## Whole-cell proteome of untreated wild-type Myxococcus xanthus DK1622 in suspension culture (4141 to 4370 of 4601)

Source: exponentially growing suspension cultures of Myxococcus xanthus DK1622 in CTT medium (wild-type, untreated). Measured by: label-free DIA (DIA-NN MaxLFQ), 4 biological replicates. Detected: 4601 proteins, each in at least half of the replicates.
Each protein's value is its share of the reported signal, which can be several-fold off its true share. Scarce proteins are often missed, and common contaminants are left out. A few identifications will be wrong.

| symbol | description | abundance (ppm) | found in |
| --- | --- | --- | --- |
| MXAN_2255 | Serine/threonine protein kinase | 7.6 | 4/4 |
| MXAN_4952 | Putative lipoprotein | 7.6 | 4/4 |
| MXAN_0020 | DUF429 domain-containing protein | 7.6 | 4/4 |
| MXAN_3968 | Conserved domain protein | 7.6 | 4/4 |
| MXAN_6492 | Oxidoreductase, Gfo/Idh/MocA family | 7.5 | 4/4 |
| MXAN_6215 | Transcriptional regulator, ArsR family | 7.5 | 4/4 |
| MXAN_0414 | Ser/Thr protein phosphatase family protein | 7.5 | 4/4 |
| MXAN_4401 | Amidinotransferase family protein | 7.5 | 4/4 |
| MXAN_1382 | Hydrolase, TatD family | 7.5 | 4/4 |
| MXAN_0634 | Wire protein | 7.4 | 4/4 |
| MXAN_1287 | Conserved domain protein | 7.4 | 4/4 |
| rtcR | Sigma-54 dependent transcriptional regulator RtcR | 7.4 | 4/4 |
| mls | Malate synthase | 7.4 | 4/4 |
| MXAN_4556 | Lantibiotic dehydratase N-terminal domain-containing protein | 7.4 | 4/4 |
| MXAN_0257 | TIGR02265 family protein | 7.3 | 4/4 |
| MXAN_7398 | Histidine kinase | 7.3 | 4/4 |
| MXAN_0119 | Putative lipoprotein | 7.3 | 3/4 |
| MXAN_1737 | Tetratricopeptide repeat protein | 7.3 | 4/4 |
| MXAN_6916 | ADP-ribosylglycohydrolase family protein | 7.3 | 4/4 |
| MXAN_7051 | DUF2203 domain-containing protein | 7.2 | 4/4 |
| MXAN_7070 | Metallophosphoesterase | 7.2 | 4/4 |
| MXAN_4849 | PLL-like beta propeller domain-containing protein | 7.2 | 4/4 |
| MXAN_3400 | Aspartate ammonia-lyase | 7.2 | 4/4 |
| MXAN_2392 | Periplasmic heavy metal sensor | 7.2 | 4/4 |
| MXAN_6881 | Methyltransferase domain-containing protein | 7.2 | 4/4 |
| rimI | Ribosomal-protein-alanine acetyltransferase | 7.1 | 4/4 |
| MXAN_1909 | Methyltransferase, RsmB/NOP family | 7.1 | 4/4 |
| MXAN_7319 | Putative transcriptional regulator | 7.1 | 4/4 |
| MXAN_4252 | Sigma-54 dependent DNA-binding response regulator | 7.1 | 4/4 |
| MXAN_5917 | Acetyltransferase, GNAT family | 7.1 | 4/4 |
| MXAN_1620 | DNA polymerase | 7.1 | 4/4 |
| MXAN_0032 | Tetratricopeptide repeat protein | 7.1 | 4/4 |
| MXAN_7003 | Histidine kinase | 7 | 4/4 |
| mbhA | Myxobacterial hemagglutinin | 7 | 4/4 |
| MXAN_0168 | Histidine kinase | 7 | 4/4 |
| MXAN_4421 | Putative lipoprotein | 7 | 4/4 |
| MXAN_6307 | Voltage-gated chloride channel | 7 | 4/4 |
| MXAN_1724 | Putative lipoprotein | 7 | 4/4 |
| MXAN_1445 | TIGR02265 family protein | 7 | 4/4 |
| MXAN_6404 | Uncharacterized protein TP-0789 domain-containing protein | 7 | 4/4 |
| MXAN_0243 | Uncharacterized protein | 7 | 4/4 |
| MXAN_2558 | Putative lipoprotein, RlpA family | 7 | 4/4 |
| MXAN_7253 | DUF2378 family protein | 7 | 4/4 |
| MXAN_2744 | CvpA family protein | 7 | 4/4 |
| MXAN_2187 | Conserved domain protein | 7 | 4/4 |
| MXAN_1543 | Uncharacterized protein | 7 | 4/4 |
| rtcB | RNA-splicing ligase RtcB | 6.9 | 4/4 |
| MXAN_4535 | Putative RNA polymerase sigma-70 factor | 6.9 | 4/4 |
| MXAN_2377 | DUF423 domain-containing protein | 6.9 | 4/4 |
| MXAN_1179 | Lipase | 6.9 | 4/4 |
| MXAN_6331 | Uncharacterized protein | 6.9 | 4/4 |
| MXAN_4840 | Pirin family protein | 6.9 | 4/4 |
| MXAN_6236 | Putative polysaccharide-degrading enzyme | 6.9 | 4/4 |
| MXAN_1964 | DUF2795 domain-containing protein | 6.9 | 4/4 |
| MXAN_2873 | NHL repeat domain protein | 6.9 | 4/4 |
| MXAN_1043 | Glycosyl transferase | 6.9 | 4/4 |
| MXAN_2321 | Beta-lactamase | 6.8 | 4/4 |
| recN | DNA repair protein RecN | 6.8 | 3/4 |
| MXAN_4599 | Peptidase, M28 (Aminopeptidase S) family | 6.8 | 4/4 |
| MXAN_5800 | Bacterial pre-peptidase C-terminal domain protein | 6.8 | 4/4 |
| MXAN_0400 | Phosphatidylethanolamine-binding protein | 6.8 | 4/4 |
| MXAN_5041 | Sigma-54 dependent transcriptional regulator, Fis family | 6.8 | 4/4 |
| MXAN_1665 | Conserved domain protein | 6.8 | 4/4 |
| MXAN_2231 | Putative lipoprotein | 6.8 | 3/4 |
| MXAN_1234 | Serine/threonine kinase family protein | 6.8 | 4/4 |
| MXAN_0307 | Peptidase M48 domain-containing protein | 6.8 | 4/4 |
| MXAN_4991 | Hydrolase, alpha/beta fold family | 6.7 | 4/4 |
| MXAN_5576 | Conserved domain protein | 6.7 | 4/4 |
| MXAN_3210 | Penicillin-binding protein transpeptidase domain protein | 6.7 | 4/4 |
| MXAN_6804 | MATE efflux family protein | 6.7 | 4/4 |
| MXAN_3092 | Serine/threonine kinase family protein | 6.7 | 4/4 |
| MXAN_1334 | Thrombospondin type 3 repeat family protein | 6.7 | 3/4 |
| taF | Polyketide TA biosynthesis protein TaF | 6.7 | 4/4 |
| MXAN_6002 | Putative ABC transporter, permease protein | 6.7 | 4/4 |
| MXAN_5713 | ABC transporter, permease protein | 6.7 | 4/4 |
| MXAN_1309 | Uncharacterized protein | 6.7 | 4/4 |
| MXAN_0222 | Oxidoreductase, zinc-binding dehydrogenase family | 6.7 | 4/4 |
| MXAN_0890 | Uncharacterized protein | 6.7 | 4/4 |
| MXAN_3935 | Non-ribosomal peptide synthase/polyketide synthase Ta1 | 6.6 | 3/4 |
| MXAN_0970 | Cys/Met metabolism PLP-dependent enzyme | 6.6 | 4/4 |
| MXAN_5034 | Histidine kinase | 6.6 | 4/4 |
| mcP2 | Chemoreceptor McP2 | 6.6 | 4/4 |
| MXAN_2908 | Putative lipoprotein | 6.6 | 4/4 |
| MXAN_6474 | Putative ABC transporter, permease protein | 6.6 | 4/4 |
| MXAN_0237 | Uncharacterized protein | 6.6 | 4/4 |
| MXAN_4539 | Helicase HerA central domain-containing protein | 6.5 | 4/4 |
| MXAN_1042 | Glycosyl transferase, group 1 family protein | 6.5 | 4/4 |
| MXAN_0506 | Monooxygenase, flavin-contaning | 6.5 | 4/4 |
| MXAN_6475 | ABC transporter, ATP-binding protein | 6.5 | 4/4 |
| menE | 2-succinylbenzoate--CoA ligase | 6.5 | 4/4 |
| MXAN_3933 | Mixed type I polyketide synthase-peptide synthetase | 6.5 | 3/4 |
| MXAN_0955 | 1-acyl-sn-glycerol-3-phosphate acyltransferase | 6.5 | 4/4 |
| MXAN_3445 | Uncharacterized protein | 6.5 | 4/4 |
| mcP1 | Chemoreceptor McP1 | 6.4 | 4/4 |
| MXAN_7222 | Kelch domain protein | 6.4 | 4/4 |
| MXAN_0971 | Aspartate kinase/homoserine dehydrogenase | 6.4 | 4/4 |
| MXAN_6875 | Hydrolase, alpha/beta fold family | 6.4 | 4/4 |
| MXAN_4339 | Sigma-54 dependent trancsriptional regulator, Fis family | 6.4 | 4/4 |
| MXAN_3401 | Aspartate ammonia-lyase | 6.4 | 4/4 |
| MXAN_3850 | Putative general stress protein GsiB | 6.4 | 3/4 |
| MXAN_1759 | DNA alkylation repair protein | 6.4 | 4/4 |
| MXAN_5128 | Transcriptional regulator, LysR family | 6.4 | 4/4 |
| MXAN_5091 | Uncharacterized protein | 6.3 | 4/4 |
| MXAN_6548 | Conserved domain protein | 6.3 | 4/4 |
| MXAN_5625 | Putative membrane protein | 6.3 | 4/4 |
| MXAN_3626 | JmjC domain-containing protein | 6.3 | 4/4 |
| MXAN_0227 | Methyl-accepting chemotaxis protein | 6.3 | 3/4 |
| MXAN_5293 | Putative lipoprotein | 6.3 | 4/4 |
| MXAN_1677 | Transcriptional regulator, TetR family | 6.3 | 4/4 |
| MXAN_1184 | Amine oxidase domain-containing protein | 6.3 | 4/4 |
| MXAN_4841 | Putative serine/threonine protein kinase | 6.3 | 4/4 |
| MXAN_5521 | Uncharacterized protein | 6.2 | 4/4 |
| MXAN_1727 | Transcriptional regulator, TetR family | 6.2 | 4/4 |
| MXAN_4262 | Histidine kinase | 6.2 | 4/4 |
| MXAN_6754 | Chaperonin (HSP60) family protein | 6.1 | 4/4 |
| MXAN_5511 | Uncharacterized protein | 6.1 | 4/4 |
| MXAN_0170 | Conserved domain protein | 6.1 | 4/4 |
| MXAN_4782 | Putative membrane protein | 6.1 | 3/4 |
| MXAN_5376 | Glycosyl hydrolase, family 13 | 6.1 | 4/4 |
| MXAN_1279 | Response regulator | 6.1 | 4/4 |
| MXAN_2654 | Cytochrome C assembly family protein | 6.1 | 4/4 |
| MXAN_3773 | Putative permease | 6 | 4/4 |
| MXAN_5012 | Group II decarboxylase family protein | 6 | 3/4 |
| MXAN_3030 | Smr domain protein | 6 | 4/4 |
| cheA | Histidine kinase | 6 | 4/4 |
| MXAN_4568 | Putative lipoprotein | 6 | 4/4 |
| MXAN_1376 | Putative membrane protein | 6 | 4/4 |
| MXAN_5957 | Iron-containing redox enzyme family protein | 6 | 4/4 |
| MXAN_1032 | Glycosyl transferase, group 1 | 6 | 4/4 |
| MXAN_3960 | Zinc-finger domain-containing protein | 6 | 4/4 |
| MXAN_1777 | Putative lipoprotein | 5.9 | 4/4 |
| MXAN_0620 | DUF481 domain-containing protein | 5.9 | 4/4 |
| MXAN_5308 | Putative lipoprotein | 5.9 | 4/4 |
| MXAN_0179 | Metallo-beta-lactamase family protein | 5.9 | 4/4 |
| MXAN_3463 | Fatty acid desaturase | 5.9 | 3/4 |
| MXAN_2870 | Endonuclease/exonuclease/phosphatase family protein | 5.9 | 4/4 |
| MXAN_3908 | ABC transporter, ATP-binding protein | 5.9 | 4/4 |
| MXAN_4524 | Uncharacterized protein | 5.9 | 4/4 |
| MXAN_6321 | DUF3396 domain-containing protein | 5.9 | 4/4 |
| MXAN_1899 | tRNA nuclease CdiA C-terminal domain-containing protein | 5.9 | 4/4 |
| MXAN_4995 | DTW domain protein | 5.9 | 4/4 |
| MXAN_5746 | M23 peptidase domain protein | 5.9 | 4/4 |
| MXAN_5006 | Putative 2Fe-2S cluster assembly ferredoxin | 5.9 | 4/4 |
| MXAN_1551 | Gas vesicle protein, GvpL/GvpF family | 5.8 | 4/4 |
| MXAN_6112 | HAD-superfamily hydrolase, subfamily IA, variant 3 | 5.8 | 4/4 |
| MXAN_3451 | Histidine kinase | 5.8 | 4/4 |
| MXAN_0419 | Uncharacterized protein | 5.8 | 4/4 |
| MXAN_4376 | DUSAM domain-containing protein | 5.8 | 4/4 |
| MXAN_6211 | Oxidoreductase, short chain dehydrogenase/reductase family | 5.8 | 4/4 |
| MXAN_2832 | ABC transporter, permease protein | 5.8 | 4/4 |
| MXAN_6346 | Lipoprotein | 5.8 | 4/4 |
| MXAN_1410 | Uncharacterized protein | 5.7 | 4/4 |
| rlmN1 | Dual-specificity RNA methyltransferase RlmN 1 | 5.7 | 4/4 |
| MXAN_2243 | Methyltransferase type 11 domain-containing protein | 5.7 | 4/4 |
| phrB | Deoxyribodipyrimidine photolyase | 5.7 | 4/4 |
| MXAN_7295 | Putative sugar ABC transporter, periplasmic sugar-binding protein | 5.7 | 4/4 |
| MXAN_4844 | Putative lipoprotein | 5.7 | 4/4 |
| MXAN_6709 | Putative lipoprotein | 5.7 | 4/4 |
| MXAN_6939 | Uncharacterized protein | 5.7 | 4/4 |
| MXAN_0653 | Peptidase, S8A (Subtilisin) subfamily | 5.7 | 4/4 |
| MXAN_6409 | Putative beta-lactamase | 5.7 | 4/4 |
| MXAN_5641 | YihY family protein | 5.7 | 4/4 |
| MXAN_4733 | RNA polymerase sigma-70 factor, ECF subfamily | 5.7 | 4/4 |
| MXAN_0417 | Conserved domain protein | 5.7 | 4/4 |
| MXAN_4133 | DUF1015 domain-containing protein | 5.6 | 4/4 |
| tilS | tRNA(Ile)-lysidine synthase | 5.6 | 4/4 |
| MXAN_2018 | Putative oligopeptide ABC transporter, periplasmic oligopeptide-binding protein | 5.6 | 4/4 |
| MXAN_6326 | DNA-binding protein | 5.6 | 4/4 |
| MXAN_1344 | DUF3332 domain-containing protein | 5.5 | 3/4 |
| MXAN_0339 | Uncharacterized protein | 5.5 | 4/4 |
| MXAN_3936 | Polyketide synthase | 5.5 | 3/4 |
| MXAN_0624 | Conserved domain protein | 5.5 | 4/4 |
| MXAN_0139 | Serine aminopeptidase S33 domain-containing protein | 5.5 | 4/4 |
| MXAN_7373 | Primosomal protein N' (Replication factor Y)-superfamily II helicase | 5.5 | 4/4 |
| MXAN_0898 | Neurosporene hydroxylase | 5.4 | 4/4 |
| MXAN_6679 | RHS repeat protein | 5.4 | 3/4 |
| MXAN_3964 | Serine protease | 5.4 | 4/4 |
| ldhA | D-lactate dehydrogenase | 5.4 | 4/4 |
| MXAN_7426 | Uncharacterized protein | 5.3 | 4/4 |
| MXAN_7124 | Iron-sulfur cluster-binding protein, Rieske family | 5.3 | 4/4 |
| MXAN_3362 | STAS domain-containing protein | 5.3 | 3/4 |
| MXAN_6569 | Ferrichrome ABC transporter, ATP-binding protein | 5.3 | 4/4 |
| MXAN_2376 | Uncharacterized protein | 5.3 | 4/4 |
| MXAN_5557 | Putative iron-sulfur binding oxidoreductase | 5.3 | 4/4 |
| MXAN_1640 | Dolichyl-phosphate-mannose-protein mannosyltransferase family protein | 5.3 | 4/4 |
| MXAN_3952 | Sigma-54 dependent transcriptional regulator, Fis family | 5.2 | 4/4 |
| MXAN_0610 | Histone deacetylase family protein | 5.2 | 4/4 |
| MXAN_5501 | Conserved domain protein | 5.2 | 4/4 |
| MXAN_5248 | Uncharacterized protein | 5.2 | 4/4 |
| MXAN_2918 | Putative membrane protein | 5.2 | 4/4 |
| MXAN_3094 | Serine/threonine protein kinase | 5.2 | 4/4 |
| MXAN_7242 | 3-oxoacyl-ACP synthase | 5.2 | 4/4 |
| MXAN_6919 | Ferredoxin reductase | 5.2 | 4/4 |
| MXAN_5161 | Abasic site processing protein | 5.2 | 4/4 |
| MXAN_3504 | Putative lipoprotein | 5.2 | 4/4 |
| MXAN_3604 | Abortive phage resistance protein | 5.1 | 4/4 |
| MXAN_4665 | Oligopeptide/dipeptide ABC transporter, ATP-binding protein | 5.1 | 4/4 |
| MXAN_1610 | Iron-sulfur cluster-binding protein, Rieske family | 5.1 | 4/4 |
| MXAN_1608 | Uncharacterized protein | 5.1 | 4/4 |
| MXAN_4372 | DNA-binding protein | 5.1 | 3/4 |
| MXAN_6613 | Putative lipoprotein | 5.1 | 3/4 |
| MXAN_5096 | Putative membrane protein | 5.1 | 3/4 |
| MXAN_6629 | Prenyltransferase, UbiA family | 5.1 | 4/4 |
| MXAN_2375 | Amidohydrolase domain protein | 5.1 | 4/4 |
| MXAN_5731 | RNA polymerase sigma-70 factor, ECF subfamily | 5.1 | 4/4 |
| pbpC | Penicillin-binding protein 1C | 5.1 | 4/4 |
| MXAN_6204 | Aldehyde dehydrogenase family protein | 5.1 | 4/4 |
| MXAN_1314 | Com family DNA-binding transcriptional regulator | 5.1 | 4/4 |
| MXAN_2949 | Cation ABC transporter, ATP-binding protein | 5.1 | 4/4 |
| MXAN_0223 | Uncharacterized protein | 5.1 | 4/4 |
| MXAN_3932 | Polyketide synthase | 5 | 4/4 |
| MXAN_1277 | Putative lipoprotein | 5 | 4/4 |
| MXAN_5995 | DNA-binding reponse regulator | 5 | 4/4 |
| phoR2 | Histidine kinase | 5 | 3/4 |
| MXAN_4563 | Peptidase M50 domain-containing protein | 4.9 | 4/4 |
| MXAN_1680 | DNA-binding response regulator | 4.9 | 4/4 |
| MXAN_0787 | Helicase, DEAD/DEAH family | 4.9 | 4/4 |
| MXAN_3589 | Putative uracil-DNA glycosylase, family 4 | 4.9 | 4/4 |
| MXAN_4449 | Cell wall peptidase, M23 family | 4.9 | 3/4 |
| MXAN_3758 | YtxH domain-containing protein | 4.8 | 3/4 |
| MXAN_3673 | Uncharacterized protein | 4.8 | 4/4 |
| MXAN_0897 | Hydroxyneurosporene dehydrogenase | 4.8 | 4/4 |
| MXAN_0889 | RCC1 repeat domain protein | 4.8 | 3/4 |
| MXAN_1792 | Uncharacterized protein | 4.8 | 4/4 |
| MXAN_1682 | Peptidase, S9B (Dipeptidyl peptidase IV) subfamily | 4.8 | 3/4 |
| MXAN_5898 | Histidine phosphatase family protein | 4.8 | 4/4 |
| MXAN_3975 | WbqC-like protein | 4.8 | 4/4 |
| MXAN_4323 | Putative lipoprotein | 4.8 | 4/4 |
| MXAN_0167 | Osmosensitive K+ channel His kinase sensor domain/universal stress domain protein | 4.8 | 4/4 |
| MXAN_5362 | DUF218 domain-containing protein | 4.8 | 4/4 |